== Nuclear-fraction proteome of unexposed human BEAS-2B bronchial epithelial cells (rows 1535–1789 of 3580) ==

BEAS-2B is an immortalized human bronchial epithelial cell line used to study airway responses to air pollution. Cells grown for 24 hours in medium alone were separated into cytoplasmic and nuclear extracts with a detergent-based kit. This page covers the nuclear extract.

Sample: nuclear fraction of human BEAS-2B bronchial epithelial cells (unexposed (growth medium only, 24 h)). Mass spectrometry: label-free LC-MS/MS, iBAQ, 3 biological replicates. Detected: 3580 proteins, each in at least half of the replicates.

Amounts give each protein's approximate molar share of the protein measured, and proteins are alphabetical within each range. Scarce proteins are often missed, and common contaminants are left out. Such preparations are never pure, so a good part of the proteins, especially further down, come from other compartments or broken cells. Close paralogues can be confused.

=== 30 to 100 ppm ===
Aladin (AAAS) [Q9NRG9]: annotated in: nucleus and nuclear pore complex; Protein AAR2 homolog (AAR2) [Q9Y312]; 3-ketoacyl-CoA thiolase, mitochondrial (ACAA2) [P42765]: annotated in: mitochondrion; Aconitate hydratase, mitochondrial (ACO2) [Q99798]: annotated in: mitochondrion; Long-chain-fatty-acid--CoA ligase 1 (ACSL1) [P33121]: annotated in: mitochondrion and peroxisome; Long-chain-fatty-acid--CoA ligase 4 (ACSL4) [O60488]: annotated in: mitochondrion and peroxisome; Beta-centractin (ACTR1B) [P42025]: annotated in: cytoplasm and cytoskeleton; Alcohol dehydrogenase class-3 (ADH5) [P11766]: annotated in: cytoplasm; Afadin (AFDN) [P55196]: annotated in: cell junction and adherens junction; Mitochondrial inner membrane m-AAA protease component AFG3L2 (AFG3L2) [Q9Y4W6]: annotated in: mitochondrion; Adenylate kinase isoenzyme 6 (AK6) [Q9Y3D8]: annotated in: cytoplasm and nucleus; A-kinase anchor protein 8 (AKAP8) [O43823]: annotated in: nucleus and nucleolus; Aldo-keto reductase family 1 member B1 (AKR1B1) [P15121]: annotated in: cytoplasm; Dolichyl-phosphate beta-glucosyltransferase (ALG5) [Q9Y673]: annotated in: endoplasmic reticulum; Annexin A3 (ANXA3) [P12429]; Sodium/potassium-transporting ATPase subunit beta-1 (ATP1B1) [P05026]: annotated in: cell membrane and apical cell membrane; Sarcoplasmic/endoplasmic reticulum calcium ATPase 2 (ATP2A2) [P16615]: annotated in: endoplasmic reticulum and sarcoplasmic reticulum membrane; ATP synthase F(1) complex subunit delta, mitochondrial (ATP5F1D) [P30049]: annotated in: mitochondrion; V-type proton ATPase subunit B, brain isoform (ATP6V1B2) [P21281]: annotated in: apical cell membrane and melanosome; BRISC and BRCA1-A complex member 2 (BABAM2) [Q9NXR7]: annotated in: cytoplasm and nucleus; BAG family molecular chaperone regulator 5 (BAG5) [Q9UL15]; Large proline-rich protein BAG6 (BAG6) [P46379]: annotated in: cytoplasm and cytosol; BRCA2 and CDKN1A-interacting protein (BCCIP) [Q9P287]: annotated in: nucleus and cytoplasm; Polycomb complex protein BMI-1 (BMI1) [P35226]: annotated in: nucleus and cytoplasm; Nucleosome-remodeling factor subunit BPTF (BPTF) [Q12830]: annotated in: cytoplasm and nucleus; Bromodomain-containing protein 7 (BRD7) [Q9NPI1]: annotated in: nucleus and chromosome; Transcription factor BTF3 (BTF3) [P20290]: annotated in: cytoplasm and nucleus; 18S rRNA (guanine-N(7))-methyltransferase (BUD23) [O43709]: annotated in: nucleus and nucleoplasm; Protein BUD31 homolog (BUD31) [P41223]: annotated in: nucleus.
UPF0688 protein C1orf174 (C1orf174) [Q8IYL3]: annotated in: nucleus; Macrophage-capping protein (CAPG) [P40121]: annotated in: nucleus and cytoplasm; Calpain-2 catalytic subunit (CAPN2) [P17655]: annotated in: cytoplasm and cell membrane; Cysteine--tRNA ligase, cytoplasmic (CARS1) [P49589]: annotated in: cytoplasm; Core-binding factor subunit beta (CBFB) [Q13951]: annotated in: nucleus; Cyclin-dependent kinase 11B (CDK11B/CDK11A) [P21127]: annotated in: cytoplasm and nucleus; Cyclin-dependent kinase 8 (CDK8) [P49336]: annotated in: nucleus; Phosphatidate cytidylyltransferase 2 (CDS2) [O95674]: annotated in: endoplasmic reticulum; Chromodomain Y-like protein (CDYL) [Q9Y232]: annotated in: nucleus and chromosome; Major centromere autoantigen B (CENPB) [P07199]: annotated in: nucleus and chromosome; Centrin-2 (CETN2) [P41208]: annotated in: cytoplasm and cytoskeleton; Protein cholesin (CHLSN) [Q9BRJ6]: annotated in: secreted; Cip1-interacting zinc finger protein (CIZ1) [Q9ULV3]: annotated in: nucleus; Methylosome subunit pICln (CLNS1A) [P54105]: annotated in: cytoplasm and cytosol; CCR4-NOT transcription complex subunit 1 (CNOT1) [A5YKK6]: annotated in: cytoplasm and p-body; Coatomer subunit beta' (COPB2) [P35606]: annotated in: cytoplasm and cytosol; COP9 signalosome complex subunit 6 (COPS6) [Q7L5N1]: annotated in: nucleus and cytoplasm; COP9 signalosome complex subunit 7a (COPS7A) [Q9UBW8]: annotated in: cytoplasm and nucleus; Transcriptional repressor CTCF (CTCF) [P49711]: annotated in: nucleus and nucleoplasm; Cullin-2 (CUL2) [Q13617]: annotated in: nucleus; NADH-cytochrome b5 reductase 3 (CYB5R3) [P00387]: annotated in: endoplasmic reticulum and mitochondrion; Plasma membrane ascorbate-dependent reductase CYBRD1 (CYBRD1) [Q53TN4]: annotated in: cell membrane and apical cell membrane; CYFIP-related Rac1 interactor B (CYRIB) [Q9NUQ9]: annotated in: membrane and mitochondrion; Probable ATP-dependent RNA helicase DDX10 (DDX10) [Q13206]: annotated in: cytoplasm and nucleus; ATP-dependent RNA helicase DDX50 (DDX50) [Q9BQ39]: annotated in: nucleus and nucleolus; ATP-dependent RNA helicase DHX30 (DHX30) [Q7L2E3]: annotated in: cytoplasm and mitochondrion; DnaJ homolog subfamily B member 1 (DNAJB1) [P25685]: annotated in: cytoplasm and nucleus; Deoxynucleotidyltransferase terminal-interacting protein 2 (DNTTIP2) [Q5QJE6]: annotated in: nucleus and nucleolus; Dolichol-phosphate mannosyltransferase subunit 1 (DPM1) [O60762]: annotated in: endoplasmic reticulum.
Ethylmalonyl-CoA decarboxylase (ECHDC1) [Q9NTX5]: annotated in: cytoplasm and cytosol; Histone-lysine N-methyltransferase EHMT2 (EHMT2) [Q96KQ7]: annotated in: nucleus and chromosome; Translation initiation factor eIF2B subunit alpha (EIF2B1) [Q14232]: annotated in: cytoplasm and cytosol; ETS-related transcription factor Elf-1 (ELF1) [P32519]: annotated in: nucleus; ETS-related transcription factor Elf-2 (ELF2) [Q15723]: annotated in: nucleus; Elongin-A (ELOA) [Q14241]: annotated in: nucleus; ER membrane protein complex subunit 1 (EMC1) [Q8N766]: annotated in: endoplasmic reticulum; ER membrane protein complex subunit 4 (EMC4) [Q5J8M3]: annotated in: endoplasmic reticulum; BRCA2-interacting transcriptional repressor EMSY (EMSY) [Q7Z589]: annotated in: nucleus; E1A-binding protein p400 (EP400) [Q96L91]: annotated in: nucleus; Constitutive coactivator of PPAR-gamma-like protein 1 (FAM120A) [Q9NZB2]: annotated in: cytoplasm and cell membrane; Fanconi anemia group I protein (FANCI) [Q9NVI1]: annotated in: nucleus and cytoplasm; Peptidyl-prolyl cis-trans isomerase FKBP3 (FKBP3) [Q00688]: annotated in: nucleus; Protein flightless-1 homolog (FLII) [Q13045]: annotated in: nucleus and cytoplasm; Fibronectin (FN1) [P02751]: annotated in: secreted and extracellular space; Formin-binding protein 1-like (FNBP1L) [Q5T0N5]: annotated in: cytoplasm and cytoskeleton; Polypeptide N-acetylgalactosaminyltransferase 2 (GALNT2) [Q10471]: annotated in: Golgi and secreted; Trifunctional purine biosynthetic protein adenosine-3 (GART) [P22102]; Glutaredoxin-3 (GLRX3) [O76003]: annotated in: cytoplasm and cytosol; Nucleolar GTP-binding protein 2 (GNL2) [Q13823]: annotated in: nucleus and nucleolus; Glucosamine 6-phosphate N-acetyltransferase (GNPNAT1) [Q96EK6]: annotated in: Golgi and endosome membrane; Golgin subfamily A member 7 (GOLGA7) [Q7Z5G4]: annotated in: Golgi; Vesicle transport protein GOT1B (GOLT1B) [Q9Y3E0]: annotated in: Golgi; Growth factor receptor-bound protein 2 (GRB2) [P62993]: annotated in: nucleus and cytoplasm; General transcription factor IIE subunit 1 (GTF2E1) [P29083]: annotated in: nucleus; General transcription factor IIH subunit 2-like protein (GTF2H2C/GTF2H2) [Q6P1K8]: annotated in: nucleus; General transcription factor 3C polypeptide 2 (GTF3C2) [Q8WUA4]: annotated in: nucleus; Histone acetyltransferase type B catalytic subunit (HAT1) [O14929]: annotated in: nucleus and mitochondrion; Histone deacetylase 3 (HDAC3) [O15379]: annotated in: nucleus and chromosome.
3-hydroxyisobutyryl-CoA hydrolase, mitochondrial (HIBCH) [Q6NVY1]: annotated in: mitochondrion; Huntingtin-interacting protein 1 (HIP1) [O00291]: annotated in: cytoplasm and nucleus; Signal peptide peptidase (HM13) [Q8TCT9]: annotated in: endoplasmic reticulum and membrane; High mobility group protein HMG-I/HMG-Y (HMGA1) [P17096]: annotated in: nucleus and chromosome; Hyaluronan mediated motility receptor (HMMR) [O75330]: annotated in: cell surface and cytoplasm; Protein Hook homolog 3 (HOOK3) [Q86VS8]: annotated in: cytoplasm and cytoskeleton; Hydroxysteroid dehydrogenase-like protein 2 (HSDL2) [Q6YN16]: annotated in: peroxisome and mitochondrion; Huntingtin-interacting protein K (HYPK) [Q9NX55]: annotated in: nucleus and cytoplasm; Isocitrate dehydrogenase [NADP] cytoplasmic (IDH1) [O75874]: annotated in: cytoplasm and cytosol; Immediate early response 3-interacting protein 1 (IER3IP1) [Q9Y5U9]: annotated in: endoplasmic reticulum; Inverted formin-2 (INF2) [Q27J81]: annotated in: cytoplasm and perinuclear region; Integrator complex subunit 10 (INTS10) [Q9NVR2]: annotated in: nucleus; Integrator complex subunit 15 (INTS15) [Q96N11]: annotated in: nucleus and chromosome; Integrator complex subunit 2 (INTS2) [Q9H0H0]: annotated in: nucleus and cytoplasm; Integrator complex subunit 4 (INTS4) [Q96HW7]: annotated in: nucleus and cytoplasm; Integrator complex subunit 6 (INTS6) [Q9UL03]: annotated in: nucleus and chromosome; Integrator complex subunit 7 (INTS7) [Q9NVH2]: annotated in: nucleus and chromosome; Histone acetyltransferase KAT8 (KAT8) [Q9H7Z6]: annotated in: nucleus and chromosome; Katanin p60 ATPase-containing subunit A-like 2 (KATNAL2) [Q8IYT4]: annotated in: cytoplasm and cytoskeleton; BTB/POZ domain-containing protein KCTD14 (KCTD14) [Q9BQ13]; Lysine-specific demethylase 2A (KDM2A) [Q9Y2K7]: annotated in: nucleus and nucleoplasm; Histone-lysine N-methyltransferase 2A (KMT2A) [Q03164]: annotated in: nucleus; Importin subunit alpha-7 (KPNA6/KPNA5) [O60684]; La-related protein 4B (LARP4B) [Q92615]: annotated in: cytoplasm and cytosol; Galectin-3-binding protein (LGALS3BP) [Q08380]: annotated in: secreted and extracellular space; Alpha-2-macroglobulin receptor-associated protein (LRPAP1) [P30533]: annotated in: rough endoplasmic reticulum lumen and endoplasmic reticulum; U6 snRNA-associated Sm-like protein LSm2 (LSM2) [Q9Y333]: annotated in: nucleus; Leukotriene A-4 hydrolase (LTA4H) [P09960]: annotated in: cytoplasm; Mitotic spindle assembly checkpoint protein MAD2A (MAD2L1) [Q13257]: annotated in: nucleus and chromosome.
Protein mago nashi homolog 2 (MAGOHB) [Q96A72]: annotated in: nucleus; Dual specificity mitogen-activated protein kinase kinase 1 (MAP2K1) [Q02750]: annotated in: cytoplasm and cytoskeleton; S-adenosylmethionine synthase isoform type-2 (MAT2A) [P31153]; Midasin (MDN1) [Q9NU22]: annotated in: nucleus and nucleolus; Mediator of RNA polymerase II transcription subunit 23 (MED23) [Q9ULK4]: annotated in: nucleus; Mediator of RNA polymerase II transcription subunit 24 (MED24) [O75448]: annotated in: nucleus; Mediator of RNA polymerase II transcription subunit 25 (MED25) [Q71SY5]: annotated in: nucleus; Mediator of RNA polymerase II transcription subunit 27 (MED27) [Q6P2C8]: annotated in: nucleus; DNA mismatch repair protein Mlh1 (MLH1) [P40692]: annotated in: nucleus and chromosome; MOB-like protein phocein (MOB4) [Q9Y3A3]: annotated in: cytoplasm and perinuclear region; Mannosyl-oligosaccharide glucosidase (MOGS) [Q13724]: annotated in: endoplasmic reticulum; Small ribosomal subunit protein mS27 (MRPS27) [Q92552]: annotated in: cytoplasm and mitochondrion; NADH-ubiquinone oxidoreductase chain 1 (MT-ND1) [P03886]: annotated in: mitochondrion; Metastasis-associated protein MTA3 (MTA3) [Q9BTC8]: annotated in: nucleus and cytoplasm; Monofunctional C1-tetrahydrofolate synthase, mitochondrial (MTHFD1L) [Q6UB35]: annotated in: mitochondrion; Condensin-2 complex subunit H2 (NCAPH2) [Q6IBW4]: annotated in: nucleus and chromosome; NADH dehydrogenase [ubiquinone] 1 beta subcomplex subunit 10 (NDUFB10) [O96000]: annotated in: mitochondrion; NADH dehydrogenase [ubiquinone] 1 subunit C2 (NDUFC2/NDUFC2-KCTD14) [O95298]: annotated in: mitochondrion; Negative elongation factor A (NELFA) [Q9H3P2]: annotated in: nucleus; Nuclear factor 1 A-type (NFIA) [Q12857]: annotated in: nucleus; Na(+)/H(+) exchange regulatory cofactor NHE-RF2 (NHERF2) [Q15599]: annotated in: endomembrane system and nucleus; N-myc-interactor (NMI) [Q13287]: annotated in: cytoplasm and nucleus; Nucleolar protein 10 (NOL10) [Q9BSC4]: annotated in: nucleus and nucleolus; Nucleolar protein 16 (NOP16) [Q9Y3C1]: annotated in: nucleus and nucleolus; Nuclear receptor subfamily 2 group C member 2 (NR2C2) [P49116]: annotated in: nucleus; COUP transcription factor 2 (NR2F2) [P24468]: annotated in: nucleus; Histone-lysine N-methyltransferase NSD2 (NSD2) [O96028]: annotated in: nucleus and chromosome; Histone-lysine N-methyltransferase NSD3 (NSD3) [Q9BZ95]: annotated in: nucleus and chromosome; Sterol-4-alpha-carboxylate 3-dehydrogenase, decarboxylating (NSDHL) [Q15738]: annotated in: endoplasmic reticulum and lipid droplet.
Kinetochore-associated protein NSL1 homolog (NSL1) [Q96IY1]: annotated in: nucleus and chromosome; 28S rRNA (cytosine-C(5))-methyltransferase (NSUN5) [Q96P11]: annotated in: nucleus and nucleolus; Cleavage and polyadenylation specificity factor subunit 5 (NUDT21) [O43809]: annotated in: nucleus and cytoplasm; Nuclear pore complex protein Nup160 (NUP160) [Q12769]: annotated in: nucleus and nuclear pore complex; Nucleoporin NUP188 (NUP188) [Q5SRE5]: annotated in: nucleus and nuclear pore complex; Nuclear pore complex protein Nup85 (NUP85) [Q9BW27]: annotated in: nucleus and nuclear pore complex; Ornithine aminotransferase, mitochondrial (OAT) [P04181]: annotated in: mitochondrion; Prolyl 4-hydroxylase subunit alpha-2 (P4HA2) [O15460]: annotated in: endoplasmic reticulum; Phosphofurin acidic cluster sorting protein 1 (PACS1) [Q6VY07]: annotated in: Golgi; Serine/threonine-protein kinase PAK 2 (PAK2) [Q13177]: annotated in: cytoplasm and nucleus; Protein PBDC1 (PBDC1) [Q9BVG4]; Pre-B-cell leukemia transcription factor 2 (PBX2) [P40425]: annotated in: nucleus; Programmed cell death protein 6 (PDCD6) [O75340]: annotated in: endoplasmic reticulum and cytoplasmic vesicle; Pyruvate dehydrogenase E1 component subunit alpha, somatic form, mitochondrial (PDHA1) [P08559]: annotated in: mitochondrion; Phosphorylated adapter RNA export protein (PHAX) [Q9H814]: annotated in: nucleus and nucleoplasm; PHD finger protein 3 (PHF3) [Q92576]; GPI-anchor transamidase component PIGS (PIGS) [Q96S52]: annotated in: endoplasmic reticulum; GPI-anchor transamidase component PIGT (PIGT) [Q969N2]: annotated in: endoplasmic reticulum; 5'-3' exonuclease PLD3 (PLD3) [Q8IV08]: annotated in: endoplasmic reticulum and lysosome; Perilipin-3 (PLIN3) [O60664]: annotated in: lipid droplet and endosome membrane; DNA polymerase delta catalytic subunit (POLD1) [P28340]: annotated in: nucleus; DNA polymerase delta subunit 2 (POLD2) [P49005]: annotated in: nucleus; DNA-directed RNA polymerase I subunit RPA2 (POLR1B) [Q9H9Y6]: annotated in: nucleus and nucleolus; DNA-directed RNA polymerase II subunit RPB9 (POLR2I) [P36954]: annotated in: nucleus and nucleolus; Liprin-beta-1 (PPFIBP1) [Q86W92]: annotated in: cytoplasm and cell cortex; Protein phosphatase 1G (PPM1G) [O15355]: annotated in: cytoplasm and membrane; Protein phosphatase 1 regulatory subunit 7 (PPP1R7) [Q15435]: annotated in: nucleus; Serine/threonine-protein phosphatase 5 (PPP5C) [P53041]: annotated in: nucleus and cytoplasm; Protein arginine N-methyltransferase 5 (PRMT5) [O14744]: annotated in: cytoplasm and nucleus.
Ribose-phosphate pyrophosphokinase 2 (PRPS2) [P11908]; Proteasome subunit beta type-5 (PSMB5) [P28074]: annotated in: cytoplasm and nucleus; 26S proteasome regulatory subunit 8 (PSMC5) [P62195]: annotated in: cytoplasm and nucleus; 26S proteasome non-ATPase regulatory subunit 6 (PSMD6) [Q15008]; 26S proteasome non-ATPase regulatory subunit 8 (PSMD8) [P48556]; Proteasome assembly chaperone 1 (PSMG1) [O95456]: annotated in: cytoplasm and endoplasmic reticulum; Glycogen phosphorylase, brain form (PYGB) [P11216]; Ras-related protein Rab-14 (RAB14) [P61106]: annotated in: recycling endosome and early endosome membrane; Ras-related protein Rab-21 (RAB21) [Q9UL25]: annotated in: endoplasmic reticulum and Golgi; RAD51-associated protein 1 (RAD51AP1) [Q96B01]: annotated in: chromosome and nucleus; RNA binding protein fox-1 homolog 2 (RBFOX2/RBFOX1) [O43251]: annotated in: nucleus and cytoplasm; MHC class II regulatory factor RFX1 (RFX1) [P22670]: annotated in: nucleus; Rho-related GTP-binding protein RhoG (RHOG) [P84095]: annotated in: cell membrane; Ribonucleoside-diphosphate reductase large subunit (RRM1) [P23921]: annotated in: cytoplasm; Ribonucleoside-diphosphate reductase subunit M2 (RRM2) [P31350]: annotated in: cytoplasm and nucleus; RRP12-like protein (RRP12) [Q5JTH9]: annotated in: nucleus and nucleolus; RRP15-like protein (RRP15) [Q9Y3B9]; Serine/Arginine-related protein 53 (RSRC1) [Q96IZ7]: annotated in: nucleus and cytoplasm; Reticulon-4 (RTN4) [Q9NQC3]: annotated in: endoplasmic reticulum and cell membrane; Retinoic acid receptor RXR-beta (RXRB) [P28702]: annotated in: nucleus and cytoplasm; Protein S100-A13 (S100A13) [Q99584]: annotated in: cytoplasm and secreted; Secretory carrier-associated membrane protein 2 (SCAMP2) [O15127]: annotated in: Golgi and recycling endosome membrane; Secretory carrier-associated membrane protein 3 (SCAMP3) [O14828]: annotated in: membrane; Stearoyl-CoA desaturase (SCD) [O00767]: annotated in: endoplasmic reticulum; Sec1 family domain-containing protein 1 (SCFD1) [Q8WVM8]: annotated in: cytoplasm and endoplasmic reticulum; Protein scribble homolog (SCRIB) [Q14160]: annotated in: cell membrane and cell junction; Syntenin-1 (SDCBP) [O00560]: annotated in: cell junction and focal adhesion; SH3 and PX domain-containing protein 2B (SH3PXD2B) [A1X283]: annotated in: cytoplasm and cell projection; Monocarboxylate transporter 1 (SLC16A1) [P53985]: annotated in: cell membrane and basolateral cell membrane.
Neutral amino acid transporter B(0) (SLC1A5) [Q15758]: annotated in: cell membrane and melanosome; Sodium-coupled neutral amino acid symporter 2 (SLC38A2) [Q96QD8]: annotated in: cell membrane; Zinc transporter SLC39A7 (SLC39A7) [Q92504]: annotated in: endoplasmic reticulum and Golgi; Mothers against decapentaplegic homolog 3 (SMAD3) [P84022]: annotated in: cytoplasm and nucleus; SWI/SNF-related matrix-associated actin-dependent regulator of chromatin subfamily A member 1 (SMARCA1) [P28370]: annotated in: nucleus and chromosome; Synaptosomal-associated protein 23 (SNAP23) [O00161]: annotated in: cell membrane and synapse; Transcription factor Sp3 (SP3) [Q02447]: annotated in: nucleus and pml body; SRSF protein kinase 1 (SRPK1) [Q96SB4]: annotated in: cytoplasm and nucleus; Stromal interaction molecule 1 (STIM1) [Q13586]: annotated in: cell membrane and endoplasmic reticulum; Syntaxin-binding protein 1 (STXBP1) [P61764]: annotated in: cytoplasm and cytosol; Protein SGT1 homolog (SUGT1) [Q9Y2Z0]: annotated in: cytoplasm and nucleus; Polycomb protein SUZ12 (SUZ12) [Q15022]: annotated in: nucleus; Transcription initiation factor TFIID subunit 8 (TAF8) [Q7Z7C8]: annotated in: nucleus and cytoplasm; Transcription initiation factor TFIID subunit 9 (TAF9/TAF9B) [Q16594]: annotated in: nucleus; Tubulin-folding cofactor B (TBCB) [Q99426]: annotated in: cytoplasm and cytoskeleton; Protein TFG (TFG) [Q92734]: annotated in: endoplasmic reticulum; Tuftelin-interacting protein 11 (TFIP11) [Q9UBB9]: annotated in: cytoplasm and nucleus; Protein THEM6 (THEM6) [Q8WUY1]: annotated in: secreted; THO complex subunit 5 (THOC5) [Q13769]: annotated in: nucleus and cytoplasm; Thy-1 membrane glycoprotein (THY1) [P04216]: annotated in: cell membrane; Mitochondrial import inner membrane translocase subunit TIM44 (TIMM44) [O43615]: annotated in: mitochondrion; Mitochondrial import inner membrane translocase subunit TIM50 (TIMM50) [Q3ZCQ8]: annotated in: mitochondrion and nucleus; Transmembrane emp24 domain-containing protein 7 (TMED7) [Q9Y3B3]: annotated in: endoplasmic reticulum and Golgi; Transmembrane protein 214 (TMEM214) [Q6NUQ4]: annotated in: endoplasmic reticulum; Transmembrane protein 237 (TMEM237) [Q96Q45]: annotated in: membrane and cell projection; Transmembrane protein 43 (TMEM43) [Q9BTV4]: annotated in: endoplasmic reticulum and nucleus; EKC/KEOPS complex subunit TP53RK (TP53RK) [Q96S44]: annotated in: cytoplasm and nucleus; Tumor protein D54 (TPD52L2) [O43399]; Heat shock protein 75 kDa, mitochondrial (TRAP1) [Q12931]: annotated in: mitochondrion.
Trafficking protein particle complex subunit 3 (TRAPPC3) [O43617]: annotated in: Golgi and endoplasmic reticulum; tRNA (adenine(58)-N(1))-methyltransferase non-catalytic subunit TRM6 (TRMT6) [Q9UJA5]: annotated in: nucleus; Tubulin alpha-4A chain (TUBA4A) [P68366]: annotated in: cytoplasm and cytoskeleton; Thioredoxin-like protein 1 (TXNL1) [O43396]: annotated in: cytoplasm and nucleus; Thioredoxin-like protein 4A (TXNL4A) [P83876]: annotated in: nucleus; Ubiquitin-associated protein 2 (UBAP2) [Q5T6F2]: annotated in: nucleus and chromosome; Upstream stimulatory factor 2 (USF2) [Q15853]: annotated in: nucleus; Ubiquitin carboxyl-terminal hydrolase 10 (USP10) [Q14694]: annotated in: cytoplasm and nucleus; U3 small nucleolar RNA-associated protein 15 homolog (UTP15) [Q8TED0]: annotated in: nucleus and nucleolus; Small subunit processome component 20 homolog (UTP20) [O75691]: annotated in: nucleus and nucleolus; U3 small nucleolar RNA-associated protein 4 homolog (UTP4) [Q969X6]: annotated in: nucleus and nucleolus; Vacuolar protein sorting-associated protein 16 homolog (VPS16) [Q9H269]: annotated in: late endosome membrane and lysosome; Vacuolar protein sorting-associated protein 18 homolog (VPS18) [Q9P253]: annotated in: late endosome membrane and lysosome; Vacuolar protein-sorting-associated protein 25 (VPS25) [Q9BRG1]: annotated in: cytoplasm and endosome membrane; WW domain-binding protein 11 (WBP11) [Q9Y2W2]: annotated in: nucleus and cytoplasm; YY1-associated factor 2 (YAF2) [Q8IY57]: annotated in: nucleus; YEATS domain-containing protein 4 (YEATS4) [O95619]: annotated in: nucleus; Splicing factor YJU2 (YJU2) [Q9BW85]: annotated in: nucleus; YLP motif-containing protein 1 (YLPM1) [P49750]: annotated in: nucleus; YTH domain-containing family protein 2 (YTHDF2) [Q9Y5A9]: annotated in: cytoplasm and cytosol; Zinc finger CCCH-type with G patch domain-containing protein (ZGPAT) [Q8N5A5]: annotated in: nucleus; Zinc finger protein 185 (ZNF185) [O15231]: annotated in: cytoplasm and cytoskeleton; DBIRD complex subunit ZNF326 (ZNF326) [Q5BKZ1]: annotated in: nucleus.